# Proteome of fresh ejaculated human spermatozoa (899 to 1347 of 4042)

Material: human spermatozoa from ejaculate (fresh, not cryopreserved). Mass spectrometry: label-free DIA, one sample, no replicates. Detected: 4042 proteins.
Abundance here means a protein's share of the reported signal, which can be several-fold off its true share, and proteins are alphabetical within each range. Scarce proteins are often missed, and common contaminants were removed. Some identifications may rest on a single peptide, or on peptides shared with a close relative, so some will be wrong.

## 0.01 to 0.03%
• ABCE1
• ACACA
• ACAT2
• ACO1
• ACOT8
• ACSL5
• ACTL7B
• ACTN1
• ACTR2
• ADAM2
• ADAM29
• ADAM7
• AFG3L2
• AGL
• AGR2
• AHCYL1/AHCYL2
• AHSA1
• AIMP1
• AK2
• AK3
• AK8
• AKR7A2
• ALG9
• ALOX15B
• ANKRD28
• ANXA11
• ANXA13
• AP1G1
• AP1M1
• AP2A1
• APOA2
• ARCN1
• ARL1
• ARMC8
• ARMT1
• ARPC2
• ASAH1
• ASMTL
• ASS1
• ATG3
• ATG7
• ATIC
• ATL3
• ATP1A3
• ATP5F1D
• ATP5F1E/ATP5F1EP2
• ATP5MJ
• ATP5PF
• ATP6V1A
• ATXN10
• AZGP1
• BAG2
• BAG5
• BNIP1
• BOLA2
• BZW1
• C10orf120
• C1QBP
• CA2
• CAPN1
• CCDC200
• CCDC39
• CCDC63
• CD63
• CDC34
• CFAP107
• CFAP161
• CFAP53
• CFAP58
• CFAP65
• CFAP70
• CFAP95
• CHMP4B
• CHORDC1
• CIMAP1C
• CIMIP2C
• CISD2
• CKAP4
• CKLF
• CLPTM1
• CMBL
• CMPK1
• CNEP1R1
• COL18A1
• COMT
• COPG1
• COPS4
• COPS5
• COPS6
• COX7C
• CRYBG3
• CRYL1
• CRYM
• CSNK2A2
• CT47C1
• CT83
• CTSB
• CTSF
• CTSL
• CUTC
• CYCS
• CYFIP1
• CZIB
• DCAF7
• DCTN3
• DDX1
• DDX39A
• DDX3Y
• DDX4
• DEFB126
• DHRS11
• DIABLO
• DNAI2
• DNAJB13
• DNAJB4
• DNAJB6
• DNAJC11
• DNAJC3
• DNM2
• DPP7
• DRC1
• DYNLT2
• ECHS1
• ECI2
• EFCAB14
• EFCAB6
• EHD1
• EIF1
• EIF2B5
• EIF3A
• EIF3B
• EIF3E
• EIF3G
• EIF3M
• EIF5
• EIF5A
• EIF5B
• ELAPOR1
• ELAVL1
• EMD
• ENKUR
• EPHX1
• ERGIC1
• ERI3
• ESD
• ETF1
• EZR
• FADS2
• FAF1
• FAF2
• FAHD2A
• FAM209A
• FBXW9
• FIS1
• FKBP8
• FLOT2
• FTH1
• FTMT
• FUCA1
• G6PD
• GAA
• GARIN6
• GART
• GAS6
• GBF1
• GCA
• GCLM
• GFUS
• GGH
• GK
• GMPPB
• GNAO1
• GNB1
• GNL1
• GNPAT
• GOLT1B
• GPC4
• GPI
• GRHPR
• GSN
• GSTT1
• GSTZ1
• GTSF1L
• GYG1
• H1-2
• H2BC12/H2BC12L/H2BC5/…
• HAGH
• HDLBP
• HIBADH
• HINT2
• HMGB2
• HMGB3
• HNRNPF
• HNRNPUL1
• HOOK1
• HP
• HSD17B12
• HSPA14
• HSPBP1
• HYDIN
• IDH3B
• IFT122
• IFT140
• IFT27
• IGBP1
• IGHA1
• IQCF5
• IQGAP1
• IQGAP2
• IZUMO2
• KIF5B
• KIF9
• KRT18
• KTN1
• LACTB2
• LAMA5
• LAMB2
• LAMP2
• LARS1
• LCMT1
• LDHB
• LETM1
• LGALS3
• LIN7A
• LIPE
• LPCAT3
• LPP
• LRRC59
• LSS
• LYPLAL1
• LYZL6
• MAGT1
• MAMDC2
• MAN2C1
• MANF
• MAP2K1
• MAP7D2
• MARCHF10
• MDH1
• ME2
• MNS1
• MOSPD3
• MPI
• MT-ATP6
• MT-ATP8
• MTPN
• MYO1C
• NANS
• NAPA
• NCL
• NDUFA13
• NDUFA5
• NDUFA7
• NDUFA8
• NDUFA9
• NDUFAB1
• NDUFB11
• NDUFB3
• NDUFB4
• NDUFB8
• NDUFC2
• NDUFS4
• NDUFS8
• NDUFV2
• NGLY1
• NME1
• NPIPB6
• NPLOC4
• NPR3
• NRDC
• NUBP1
• NUP188
• NUP35
• NUP54
• NUP58
• ODAD2
• ODAD4
• OLA1
• OPLAH
• OSTC
• OXSR1
• PAFAH1B3
• PATE4
• PCYT1A
• PEBP4
• PFKL
• PFKM
• PGAM1
• PGLS
• PHKG2
• PITRM1
• PLA1A
• PLA2G6
• PLIN3
• PLPP1
• PNPLA6
• POC1B
• PPA1
• PPA2
• PPEF1
• PPP1CB
• PPP2R1A
• PPP2R1B
• PPP2R2A
• PPP4C
• PPP6R3
• PRAF2
• PREB
• PRKAG1
• PRSS21
• PRSS8
• PRXL2A
• PSMA4
• PSMB2
• PSMB3
• PSMB5
• PSMB6
• PSMD12
• PSMD5
• PSMF1
• PTGDS
• PTGR2
• PTPMT1
• PYCR3
• QSOX1
• RAB10
• RAB18
• RAB3B
• RABAC1
• RABL3
• RAD23B
• RALA
• RCC1
• RNASE4
• RPL18A
• RPL21
• RPL24
• RPL32
• RPL38
• RPL8
• RPLP1
• RPS5
• RSPH3
• SACM1L
• SAR1A
• SCRN2
• SDF4
• SEC14L2
• SEC63
• SELENOP
• SEMA3F
• SEPTIN10
• SERINC3
• SGTA
• SHMT1
• SHTN1
• SIGMAR1
• SIL1
• SLC25A1
• SLC25A6
• SLC2A14
• SLC37A4
• SLC39A3
• SMOC1
• SNRPD3
• SNX9
• SPAG11A
• SPAG11B
• SPAG4
• SPANXN3
• SPATA20
• SPATA31C2
• SPATA31H1
• SPATA31J1
• SPATA6
• SPATC1
• SPEM2
• SPEM3
• SPMIP1
• SPMIP4
• SPMIP7
• SRPRB
• SRSF1
• SRSF3
• SRSF5
• SRSF7
• SSNA1
• SSR4
• STARD10
• STK31
• STT3B
• SYNGR1
• TALDO1
• TARS1
• TBC1D8B
• TBCD
• TEX264
• TEX29
• TEX30
• TF
• TFAM
• THTPA
• TIMP1
• TKFC
• TMED2
• TMEFF2
• TMEM109
• TMEM191C/TMEM191B
• TMEM33
• TNPO2
• TOMM5
• TOMM6
• TOR1A
• TOR1AIP1
• TP53I11
• TP53TG5
• TPM3
• TRAPPC3
• TRIM36
• TRIP13
• TTLL12
• TUBB2B
• TXN
• U2AF1
• UBA6
• UBE2D3/UBE2D2
• UBE2I
• UBE2M
• UBR4
• UBXN11
• UBXN4
• UBXN6
• UCHL1
• UFC1
• UGGT1
• UGP2
• VAMP3
• VAT1
• VDAC1
• VIM
• VPS26A
• VPS4A
• VWA1
• WDR11
• WDR62
• XPNPEP1
• XPO1
• YBX2
• ZNRD2